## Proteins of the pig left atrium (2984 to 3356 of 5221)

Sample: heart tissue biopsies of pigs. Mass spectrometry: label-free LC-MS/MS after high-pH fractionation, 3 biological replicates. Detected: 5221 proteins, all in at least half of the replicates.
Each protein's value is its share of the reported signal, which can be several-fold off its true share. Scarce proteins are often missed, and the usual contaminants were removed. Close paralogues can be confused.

H2A histone family, member V (H2AFV): 14 ppm; dipeptidyl-peptidase 7 (ENSSSCG00000027350): 14 ppm; RNA binding motif protein 20 (RBM20): 14 ppm; Sus scrofa cleavage stimulation factor, 3 pre-RNA, subunit 1, 50kDa (CSTF1), mRNA. (CSTF1): 14 ppm; Sus scrofa zinc finger protein 265 (LOC733651), mRNA. (ZRANB2): 14 ppm; Uncharacterized protein (HIF1AN): 14 ppm; galactokinase 2 (GALK2): 14 ppm; Uncharacterized protein (APLP2): 14 ppm; mitochondrial ribosomal protein S10 (MRPS10): 14 ppm; chromosome 12 open reading frame 10 (C12orf10): 14 ppm.
myotubularin related protein 2 (MTMR2): 14 ppm; myocardial zonula adherens protein (MYZAP): 14 ppm; Uncharacterized protein (GRIPAP1): 14 ppm; Uncharacterized protein (ENSSSCG00000003517): 14 ppm; component of oligomeric golgi complex 2 (COG2): 14 ppm; NADH dehydrogenase (ubiquinone) complex I, assembly factor 1 (NDUFAF1): 14 ppm; zinc finger, FYVE domain containing 19 (ZFYVE19): 14 ppm; Sus scrofa coiled-coil and C2 domain containing 1A (CC2D1A), mRNA. (CC2D1A): 14 ppm; A kinase (PRKA) anchor protein 13 (AKAP13): 13 ppm; HIV-1 Tat interactive protein 2, 30kDa (HTATIP2): 13 ppm.
Proteasome subunit beta type (Lmp7): 13 ppm; regulator of chromosome condensation 2 (RCC2): 13 ppm; acidic (leucine-rich) nuclear phosphoprotein 32 family, member E (ANP32E): 13 ppm; proteasome (prosome, macropain) assembly chaperone 1 (PSMG1): 13 ppm; fermitin family member 3 (FERMT3): 13 ppm; NOP10 ribonucleoprotein (ENSSSCG00000027831): 13 ppm; bolA family member 1 (BOLA1): 13 ppm; 5-3 exoribonuclease 2 (XRN2): 13 ppm; ATPase, H+ transporting, lysosomal 38kDa, V0 subunit d1 (ATP6V0D1): 13 ppm; S100 calcium binding protein A4 (S100A4): 13 ppm.
galactose-1-phosphate uridylyltransferase (GALT): 13 ppm; WAS/WASL interacting protein family, member 1 (WIPF1): 13 ppm; DDB1 and CUL4 associated factor 7 (DCAF7): 13 ppm; adenosylhomocysteinase-like 1 (AHCYL1): 13 ppm; Uncharacterized protein (DOCK11): 13 ppm; Sus scrofa guanine nucleotide binding protein (G protein), alpha inhibiting activity polypeptide 3 (GNAI3), mRNA. (GNAI3): 13 ppm; Sus scrofa ubiquitin-like 5 (UBL5), mRNA. (UBL5): 13 ppm; golgi-associated, gamma adaptin ear containing, ARF binding protein 1 (GGA1): 13 ppm; SH3-domain GRB2-like 2 (SH3GL2): 13 ppm; inter-alpha-trypsin inhibitor heavy chain 2 (ENSSSCG00000028870): 13 ppm.
methionine sulfoxide reductase A (MSRA): 13 ppm; Rtf1, Paf1/RNA polymerase II complex component, homolog (S. cerevisiae) (RTF1): 13 ppm; RAS-like, estrogen-regulated, growth inhibitor (RERG): 13 ppm; SIN3 transcription regulator family member A (SIN3A): 13 ppm; cyclin-dependent kinase 16 (CDK16): 13 ppm; Rho guanine nucleotide exchange factor (GEF) 12 (ARHGEF12): 13 ppm; Uncharacterized protein (AUH): 13 ppm; Uncharacterized protein (COBLL1): 13 ppm; Uncharacterized protein (ENSSSCG00000027168): 13 ppm; phospholipase C, gamma 1 (PLCG1): 13 ppm.
ENSSSCG00000025457: 13 ppm; Solute carrier family 2, facilitated glucose transporter member 4 (SLC2A4): 13 ppm; ENSSSCG00000030731: 13 ppm; Uncharacterized protein (RAD21): 13 ppm; Glutamyl-tRNA(Gln) amidotransferase subunit A, mitochondrial (ENSSSCG00000028778): 13 ppm; DIS3 exosome endoribonuclease and 3-5 exoribonuclease (DIS3): 13 ppm; DNA-damage inducible 1 homolog 2 (S. cerevisiae) (DDI2): 13 ppm; myelin expression factor 2 (MYEF2): 13 ppm; replication protein A2, 32kDa (RPA2): 13 ppm; Uncharacterized protein (ENSSSCG00000025528): 13 ppm.
echinoderm microtubule associated protein like 2 (ENSSSCG00000025887): 13 ppm; septin 4 (ENSSSCP00000018697): 13 ppm; Uncharacterized protein (ENSSSCG00000021029): 13 ppm; heat shock 22kDa protein 8 (HSPB8): 13 ppm; tubulin, gamma complex associated protein 3 (TUBGCP3): 13 ppm; LEM domain containing 2 (LEMD2): 13 ppm; 5-nucleotidase, ecto (CD73) (NT5E): 13 ppm; phosphatidylinositol 4-kinase, catalytic, alpha (PI4KA): 13 ppm; ENSSSCG00000027046: 13 ppm; GTP-binding protein 10 (putative) (ENSSSCG00000015305): 13 ppm.
phosphodiesterase 4D, cAMP-specific (PDE4D): 13 ppm; Sus scrofa transthyretin (TTR), mRNA. (TTR): 13 ppm; Glutamyl-tRNA(Gln) amidotransferase subunit C, mitochondrial (GATC): 13 ppm; SWI/SNF related, matrix associated, actin dependent regulator of chromatin, subfamily d, member 3 (SMARCD3): 13 ppm; myeloid cell nuclear differentiation antigen (IFI16): 13 ppm; WW domain binding protein 11 (WBP11): 13 ppm; peroxisomal acyl-coenzyme A oxidase 1 (ACOX1): 13 ppm; Sus scrofa solute carrier family 9 (sodium/hydrogen exchanger), member 3 regulator 1 (SLC9A3R1), mRNA. (SLC9A3R1): 13 ppm; nucleoside-triphosphatase, cancer-related (NTPCR): 13 ppm; Uncharacterized protein (DUSP27): 13 ppm.
Uncharacterized protein (ENSSSCG00000002953): 13 ppm; protocadherin 1 (PCDH1): 13 ppm; ubiquitin-conjugating enzyme E2Z (UBE2Z): 13 ppm; Uncharacterized protein (PHKG1): 13 ppm; glucosamine (N-acetyl)-6-sulfatase (GNS): 13 ppm; Uncharacterized protein (ENSSSCG00000004082): 13 ppm; chromosome 8 open reading frame 82 (C8orf82): 13 ppm; fucose-1-phosphate guanylyltransferase (FPGT): 13 ppm; TBX20: 13 ppm; selenophosphate synthetase 2 (SEPHS2): 13 ppm.
Uncharacterized protein (NEURL4): 13 ppm; splicing factor 3b, subunit 4, 49kDa (SF3B4): 13 ppm; Uncharacterized protein (ENSSSCG00000029751): 13 ppm; spermidine synthase (SRM): 13 ppm; OTU deubiquitinase 7B (OTUD7B): 13 ppm; cleavage stimulation factor, 3 pre-RNA, subunit 2, 64kDa (CSTF2): 13 ppm; Uncharacterized protein (YLPM1): 13 ppm; Uncharacterized protein (SETD7): 13 ppm; STAM binding protein (STAMBP): 13 ppm; Uncharacterized protein (ZFYVE16): 13 ppm.
phospholipase A2, group IVA (cytosolic, calcium-dependent) (PLA2G4A): 13 ppm; Uncharacterized protein (USP10): 13 ppm; Uncharacterized protein (ENSSSCG00000025886): 13 ppm; thyroid hormone receptor interactor 11 (TRIP11): 13 ppm; RNA binding motif protein 17 (RBM17): 13 ppm; PRPF3: 13 ppm; family with sequence similarity 3, member C (FAM3C): 13 ppm; RNA binding motif protein 15 (RBM15): 12 ppm; NOP58 ribonucleoprotein (NOP58): 12 ppm; Sus scrofa lipopolysaccharide binding protein (LBP), mRNA. (LBP): 12 ppm.
Rho guanine nucleotide exchange factor (GEF) 17 (ARHGEF17): 12 ppm; serpin peptidase inhibitor, clade B (ovalbumin), member 10 (SERPINB10): 12 ppm; golgi-associated PDZ and coiled-coil motif containing (GOPC): 12 ppm; mitochondrial ribosomal protein L54 (ENSSSCG00000024242): 12 ppm; WD repeat domain 18 (WDR18): 12 ppm; mannose receptor, C type 1 (MRC1): 12 ppm; Uncharacterized protein (ENSSSCG00000021723): 12 ppm; interferon-induced protein 44-like (IFI44L): 12 ppm; ENSSSCG00000030054: 12 ppm; Coagulation factor XII (ENSSSCG00000028936): 12 ppm.
Uncharacterized protein (EPN3): 12 ppm; Uncharacterized protein (ENSSSCG00000001997): 12 ppm; Uncharacterized protein (ENSSSCG00000024707): 12 ppm; small ubiquitin-like modifier 1 (SUMO1): 12 ppm; sarcospan (SSPN): 12 ppm; WD repeat domain 55 (IK): 12 ppm; eukaryotic translation initiation factor 2-alpha kinase 2 (PKR): 12 ppm; family with sequence similarity 73, member B (MIGA2): 12 ppm; BCL2/adenovirus E1B 19kDa interacting protein 3 (BNIP3): 12 ppm; leucine-rich repeats and immunoglobulin-like domains 1 (LRIG1): 12 ppm.
TBC1 domain family, member 10B (TBC1D10B): 12 ppm; guanine nucleotide binding protein (G protein), alpha inhibiting activity polypeptide 1 (GNAI1): 12 ppm; cannabinoid receptor interacting protein 1 (CNRIP1): 12 ppm; Sus scrofa X-linked inhibitor of apoptosis (XIAP), mRNA. (XIAP): 12 ppm; Sus scrofa ankyrin repeat domain 17 (ANKRD17), mRNA. (ANKRD17): 12 ppm; calcium modulating ligand (CAMLG): 12 ppm; Uncharacterized protein (MYOF): 12 ppm; LIM domain 7 (ENSSSCG00000025127): 12 ppm; LUC7-like 3 (S. cerevisiae) (ENSSSCG00000017555): 12 ppm; Uncharacterized protein (ENSSSCG00000001038): 12 ppm.
endonuclease domain containing 1 (ENDOD1): 12 ppm; WASHC5: 12 ppm; arylsulfatase A (AS-A): 12 ppm; eukaryotic translation initiation factor 4E binding protein 2 (ENSSSCG00000010268): 12 ppm; trafficking protein, kinesin binding 1 (TRAK1): 12 ppm; calcium/calmodulin-dependent serine protein kinase (MAGUK family) (CASK): 12 ppm; tripartite motif containing 47 (TRIM47): 12 ppm; Uncharacterized protein (SSC.79080): 12 ppm; serpin peptidase inhibitor, clade B (ovalbumin), member 8 (SERPINB8): 12 ppm; Sus scrofa integrin, alpha L (antigen CD11A (p180), lymphocyte function-associated antigen 1 (ITGAL): 12 ppm.
peroxisomal biogenesis factor 14 (PEX14): 12 ppm; guanine nucleotide binding protein (G protein), gamma 2 (GNG2): 12 ppm; mitochondrial ribosomal protein L44 (MRPL44): 12 ppm; Uncharacterized protein (ENSSSCG00000024011): 12 ppm; Prostamide/prostaglandin F synthase (PRXL2B): 12 ppm; RNA binding motif protein 26 (RBM26): 12 ppm; muscle RAS oncogene homolog (MRAS): 12 ppm; tyrosyl-DNA phosphodiesterase 2 (TDP2): 12 ppm; DEAH (Asp-Glu-Ala-His) box helicase 30 (DHX30): 12 ppm; phospholipase D family, member 3 (PLD3): 12 ppm.
Sus scrofa cystatin C (CST3), mRNA. (CST3): 12 ppm; SEC31 homolog B (S. cerevisiae) (SEC31B): 12 ppm; rabaptin, RAB GTPase binding effector protein 2 (RABEP2): 12 ppm; UDP-glucuronate decarboxylase 1 (UXS1): 12 ppm; polymerase (RNA) II (DNA directed) polypeptide C, 33kDa (POLR2C): 12 ppm; reactive oxygen species modulator 1 (ROMO1): 12 ppm; charged multivesicular body protein 1A (CHMP1A): 12 ppm; Ras association (RalGDS/AF-6) and pleckstrin homology domains 1 (RAPH1): 12 ppm; Sus scrofa F11 receptor (F11R), mRNA. (F11R): 12 ppm; G1 to S phase transition 2 (GSPT2): 12 ppm.
phospholipase C, beta 4 (PLCB4): 12 ppm; Uncharacterized protein (FBN2): 12 ppm; mothers against decapentaplegic homolog 3 (SMAD2): 12 ppm; Sus scrofa phosphotriesterase related (PTER), mRNA. (PTER): 12 ppm; Uncharacterized protein (TTC7B): 12 ppm; patatin-like phospholipase domain containing 6 (PNPLA6): 12 ppm; tRNA methyltransferase 10 homolog C (S. cerevisiae) (TRMT10C): 12 ppm; Sus scrofa complement component C8G (LOC100037955), mRNA. (C8G): 12 ppm; corin, serine peptidase (CORIN): 12 ppm; pumilio RNA-binding family member 2 (PUM2): 12 ppm.
negative elongation factor complex member B (NELFB): 12 ppm; CD59 glycoprotein (CD59): 12 ppm; serine/threonine kinase 24 (STK24): 12 ppm; Uncharacterized protein (ENSSSCG00000026732): 12 ppm; Uncharacterized protein (ENSSSCG00000021848): 11 ppm; Sus scrofa lipase, hormone-sensitive (LIPE), mRNA. (LIPE): 11 ppm; Coagulation factor XII Coagulation factor XIIa heavy chain Coagulation factor XIIa light chain (F12): 11 ppm; gem (nuclear organelle) associated protein 5 (GEMIN5): 11 ppm; Uncharacterized protein (ENSSSCG00000023884): 11 ppm; Sus scrofa DnaJ (Hsp40) homolog, subfamily B, member 1 (DNAJB1), mRNA. (DNAJB1): 11 ppm.
centrin, EF-hand protein, 2 (LOC606742): 11 ppm; polymerase (DNA directed), beta (ENSSSCG00000007031): 11 ppm; forty-two-three domain containing 1 (FYTTD1): 11 ppm; Ssc.11914: 11 ppm; Uncharacterized protein (ENSSSCG00000024711): 11 ppm; flap structure-specific endonuclease 1 (FEN1): 11 ppm; protein phosphatase 1, regulatory subunit 8 (PPP1R8): 11 ppm; catechol-O-methyltransferase domain containing 1 (ENSSSCG00000010321): 11 ppm; serine/arginine-rich splicing factor 10 (SRSF10): 11 ppm; 2-5-oligoadenylate synthetase 2, 69/71kDa (OAS2): 11 ppm.
tumor susceptibility 101 (ENSSSCG00000021729): 11 ppm; CUGBP, Elav-like family member 1 (CELF1): 11 ppm; Uncharacterized protein (NUDT5): 11 ppm; RNA binding motif protein 10 (RBM10): 11 ppm; exportin 7 (XPO7): 11 ppm; H2A histone family, member Y (H2AFY): 11 ppm; ribonuclease, RNase A family, 4 (RNASE4): 11 ppm; family with sequence similarity 45, member A (FAM45A): 11 ppm; growth hormone inducible transmembrane protein (GHITM): 11 ppm; Uncharacterized protein (TAF15): 11 ppm.
Uncharacterized protein (CLSTN1): 11 ppm; folate receptor 2 (FOLR2): 11 ppm; ribosomal protein S27 (ENSSSCG00000006558): 11 ppm; Sus scrofa spermatogenesis associated 20 (SPATA20), mRNA. (SPATA20): 11 ppm; ENSSSCG00000030611: 11 ppm; DCAF11: 11 ppm; Uncharacterized protein (ENSSSCG00000020770): 11 ppm; gasdermin D (GSDMD): 11 ppm; ENSSSCG00000016408: 11 ppm; ENSSSCG00000022908: 11 ppm.
NUBP1: 11 ppm; myotubularin related protein 9 (MTMR9): 11 ppm; Uncharacterized protein (COL4A3BP): 11 ppm; Uncharacterized protein (MRPL45): 11 ppm; nucleoporin 43kDa (NUP43): 11 ppm; GRAMD2B: 11 ppm; ENSSSCG00000026681: 11 ppm; Uncharacterized protein (NUDT21): 11 ppm; WD repeat domain 33 (WDR33): 11 ppm; RB1-inducible coiled-coil 1 (RB1CC1): 11 ppm.
Uncharacterized protein (RFTN1): 11 ppm; Uncharacterized protein (ENSSSCG00000025940): 11 ppm; chromosome 19 open reading frame 43 (TRIR): 11 ppm; copper metabolism (Murr1) domain containing 1 (COMMD1): 11 ppm; ribonuclease P/MRP 30kDa subunit (RPP30): 11 ppm; TBC1 domain family, member 15 (TBC1D15): 11 ppm; vacuolar protein sorting 28 homolog (S. cerevisiae) (VPS28): 11 ppm; Uncharacterized protein (ENSSSCG00000026518): 11 ppm; TAF7 RNA polymerase II, TATA box binding protein (TBP)-associated factor, 55kDa (TAF7): 11 ppm; eukaryotic translation initiation factor 5 (ENSSSCG00000027421): 11 ppm.
chromogranin A (parathyroid secretory protein 1) (CHGA): 11 ppm; threonyl-tRNA synthetase 2, mitochondrial (putative) (TARS2): 11 ppm; tetratricopeptide repeat domain 1 (ENSSSCG00000017039): 11 ppm; golgi brefeldin A resistant guanine nucleotide exchange factor 1 (GBF1): 11 ppm; general transcription factor IIIC, polypeptide 4, 90kDa (GTF3C4): 11 ppm; makorin ring finger protein 2 (MKRN2): 11 ppm; KIF1BP: 11 ppm; Uncharacterized protein (UFM1): 11 ppm; aldehyde dehydrogenase 16 family, member A1 (ALDH16A1): 11 ppm; guanine nucleotide binding protein (G protein), gamma 10 (ENSSSCG00000005462): 11 ppm.
EGF containing fibulin-like extracellular matrix protein 2 (EFEMP2): 11 ppm; trafficking protein particle complex 5 (TRAPPC5): 11 ppm; intersectin 1 (SH3 domain protein) (ITSN1): 11 ppm; PUS7: 11 ppm; Sus scrofa protein tyrosine phosphatase, non-receptor type 1 (PTPN1), mRNA. (PTPN1): 11 ppm; growth arrest and DNA-damage-inducible, gamma interacting protein 1 (ENSSSCG00000013748): 11 ppm; Dab, mitogen-responsive phosphoprotein, homolog 2 (Drosophila) (DAB2): 11 ppm; charged multivesicular body protein 2A (CHMP2A): 11 ppm; glutamyl aminopeptidase (aminopeptidase A) (ENPEP): 11 ppm; valyl-tRNA synthetase 2, mitochondrial (VARS2): 11 ppm.
ENSSSCG00000030160: 11 ppm; acyl-CoA synthetase long-chain family member 3 (ACSL3): 11 ppm; bone marrow stromal cell antigen 1 (BST1): 11 ppm; ENSSSCG00000022125: 11 ppm; Uncharacterized protein (CC2D1B): 11 ppm; Uncharacterized protein (RNF31): 11 ppm; superoxide dismutase 3, extracellular (SOD3): 11 ppm; staufen double-stranded RNA binding protein 2 (STAU2): 11 ppm; cadherin 11, type 2, OB-cadherin (osteoblast) (CDH11): 11 ppm; protein phosphatase 1, regulatory subunit 9B (PPP1R9B): 11 ppm.
SR-related CTD-associated factor 8 (SCAF8): 11 ppm; Uncharacterized protein (POM121C): 11 ppm; Uncharacterized protein (ENSSSCG00000026419): 11 ppm; HECT and RLD domain containing E3 ubiquitin protein ligase 4 (ENSSSCG00000010236): 11 ppm; oxysterol binding protein-like 9 (OSBPL9): 11 ppm; Uncharacterized protein (IQGAP2): 10 ppm; cytochrome c oxidase assembly factor 6 homolog (S. cerevisiae) (ENSSSCG00000010161): 10 ppm; Sus scrofa apolipoprotein C-II (APOC2), mRNA. (APOC2): 10 ppm; Sus scrofa solute carrier family 25 (mitochondrial carrier (SLC25A25): 10 ppm; dihydropyrimidine dehydrogenase (DPYD): 10 ppm.
X-ray repair complementing defective repair in Chinese hamster cells 1 (XRCC1): 10 ppm; TGF-beta activated kinase 1/MAP3K7 binding protein 1 (TAB1): 10 ppm; tripartite motif containing 21 (TRIM21): 10 ppm; Uncharacterized protein (ENSSSCG00000025106): 10 ppm; chromosome 11 open reading frame 68 (C11orf68): 10 ppm; NHP2 ribonucleoprotein (ENSSSCG00000014032): 10 ppm; phosphodiesterase 6C, cGMP-specific, cone, alpha prime (PDE6C): 10 ppm; SEC24 family member A (SEC24A): 10 ppm; poly (ADP-ribose) polymerase family, member 14 (PARP14): 10 ppm; elastin microfibril interfacer 3 (EMILIN3): 10 ppm.
insulin-like growth factor 2 mRNA binding protein 2 (IGF2BP2): 10 ppm; myosin, light chain 5, regulatory (MYL5): 10 ppm; heat shock 70kDa protein 4-like (HSPA4L): 10 ppm; Uncharacterized protein (SCFD2): 10 ppm; ERGIC and golgi 2 (ERGIC2): 10 ppm; plexin D1 (PLXND1): 10 ppm; Uncharacterized protein (FMR1): 10 ppm; within bgcn homolog (Drosophila) (ENSSSCG00000000369): 10 ppm; SEC63 homolog (S. cerevisiae) (SEC63): 10 ppm; vacuolar protein sorting 4 homolog B (S. cerevisiae) (VPS4B): 10 ppm.
WASHC1: 10 ppm; arsenite methyltransferase (AS3MT): 10 ppm; Uncharacterized protein (TSC22D4): 10 ppm; TAO kinase 3 (TAOK3): 10 ppm; transcription factor B1, mitochondrial (TFB1M): 10 ppm; cysteine-rich secretory protein 3 (CRISP3): 10 ppm; family with sequence similarity 50, member A (FAM50A): 10 ppm; ariadne RBR E3 ubiquitin protein ligase 2 (ARIH2): 10 ppm; HGF activator (HGFAC): 10 ppm; Uncharacterized protein (ENSSSCG00000022053): 10 ppm.
Sin3A-associated protein, 18kDa (SAP18): 10 ppm; popeye domain containing 2 (POPDC2): 10 ppm; calcium binding and coiled-coil domain 2 (CALCOCO2): 10 ppm; Sus scrofa TNF receptor-associated factor 6 (TRAF6), mRNA. (TRAF6): 10 ppm; Ubiquitin-conjugating enzyme E2L 6 (UBE2L6): 10 ppm; protein phosphatase 1, catalytic subunit, gamma isozyme (PPP1CC): 10 ppm; GSTT1: 10 ppm; Uncharacterized protein (KIF13A): 10 ppm; Uncharacterized protein (ENSSSCG00000011725): 10 ppm; complement component 1, r subcomponent (C1R): 10 ppm.
elaC ribonuclease Z 2 (ELAC2): 10 ppm; Uncharacterized protein (ENSSSCG00000017148): 10 ppm; RWD domain containing 1 (RWDD1): 10 ppm; nuclear prelamin A recognition factor-like (NARFL): 10 ppm; Uncharacterized protein (TRIP12): 10 ppm; protocadherin gamma subfamily A, 9 (ENSSSCG00000021326): 10 ppm; ELOA: 10 ppm; ubiquitin specific peptidase 25 (USP25): 10 ppm; chromosome 1 open reading frame 27 (C1orf27): 10 ppm; flavin containing monooxygenase 2 (non-functional) (FMO2): 10 ppm.
Uncharacterized protein (NFIA): 10 ppm; histone deacetylase 2 (HDAC2): 10 ppm; ZFR: 10 ppm; HD domain containing 3 (HDDC3): 10 ppm; WD repeat domain 91 (WDR91): 10 ppm; COMM domain containing 2 (COMMD2): 9.9 ppm; LSM7 homolog, U6 small nuclear RNA associated (S. cerevisiae) (LSM7): 9.9 ppm; Uncharacterized protein (ENSSSCG00000021567): 9.9 ppm; mitochondrial ribosomal protein S9 (ENSSSCG00000029325): 9.9 ppm; ENY2: 9.9 ppm.
ubiquitin specific peptidase 8 (USP8): 9.9 ppm; long intergenic non-protein coding RNA 493 (SMIM26): 9.9 ppm; CDC42 binding protein kinase alpha (DMPK-like) (CDC42BPA): 9.9 ppm; ubiquinol-cytochrome c reductase complex assembly factor 3 (ENSSSCG00000024995): 9.9 ppm; ubiquitin-conjugating enzyme E2H (UBE2H): 9.8 ppm; Sec61 gamma subunit (ENSSSCG00000015637): 9.8 ppm; steroid receptor RNA activator 1 (SRA1): 9.8 ppm; pyruvate dehydrogenase phosphatase regulatory subunit (ENSSSCG00000025121): 9.8 ppm; ENSSSCG00000011993: 9.8 ppm; zinc finger, matrin-type 2 (ZMAT2): 9.8 ppm.
peroxisomal trans-2-enoyl-CoA reductase (PECR): 9.8 ppm; Cholecystokinin (CCK): 9.8 ppm; ubiquitin-conjugating enzyme E2 variant 2 (UBE2V2): 9.8 ppm; peptidyl-tRNA hydrolase 1 homolog (S. cerevisiae) (PTRH1): 9.8 ppm; Uncharacterized protein (ENSSSCG00000029424): 9.8 ppm; mitochondrial translational release factor 1 (MTRF1): 9.8 ppm; Uncharacterized protein (MMRN2): 9.8 ppm; polymerase (RNA) II (DNA directed) polypeptide E, 25kDa (POLR2E): 9.7 ppm; Down syndrome critical region gene 3 (DSCR3): 9.7 ppm; Sus scrofa matrix Gla protein (MGP), mRNA. (MGP): 9.7 ppm.
KIF5C: 9.7 ppm; Uncharacterized protein (CTDP1): 9.7 ppm; Uncharacterized protein (ENSSSCG00000017984): 9.7 ppm; Uncharacterized protein (TMEM201): 9.7 ppm; axin interactor, dorsalization associated (AIDA): 9.7 ppm; ER membrane protein complex subunit 8 (EMC8): 9.7 ppm; peptidoglycan recognition protein 2 (PGLYRP2): 9.6 ppm; ENSSSCG00000023205: 9.6 ppm; dipeptidyl-peptidase 9 (DPP9): 9.6 ppm; adenosine deaminase, RNA-specific (ADAR): 9.6 ppm.
Uncharacterized protein (ELP3): 9.6 ppm; myeloperoxidase (MPO): 9.6 ppm; Uncharacterized protein (UBR3): 9.6 ppm.